== Macaca mulatta FHL1 (Four and a half LIM domains protein 1) ==

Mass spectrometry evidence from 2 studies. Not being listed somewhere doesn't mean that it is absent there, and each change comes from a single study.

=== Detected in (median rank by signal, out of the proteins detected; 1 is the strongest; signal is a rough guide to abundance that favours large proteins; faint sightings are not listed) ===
- lung  no. 66 of 6200 (1 study)
- carotid artery  no. 68 of 4500 (1 study)
- uterus  no. 120 of 4800 (1 study)
- seminal plasma  no. 140 of 1600 (1 study)